# Equus caballus LPP (LIM domain containing preferred translocation partner in lipoma)

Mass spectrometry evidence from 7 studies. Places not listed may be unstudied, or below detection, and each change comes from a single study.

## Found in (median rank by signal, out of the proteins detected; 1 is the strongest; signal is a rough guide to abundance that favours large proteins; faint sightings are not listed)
• myofibroblasts  #130 of 3200 (1 study)
• deep digital flexor tendon  #330 of 3900 (1 study)
• common digital extensor tendon  #340 of 3800 (1 study)
• superficial digital flexor tendon  #420 of 4600 (1 study)
• right atrium  #450 of 3900 (2 studies, 350 to 540)
• left atrium  #420 of 3100 (3 studies, 380 to 500)
• right ventricle  #560 of 4600 (1 study)
• left ventricle  #550 of 3600 (2 studies, 500 to 600)
• articular cartilage  #1300 of 3000 (1 study)
• endometrium  #1200 of 2000 (1 study)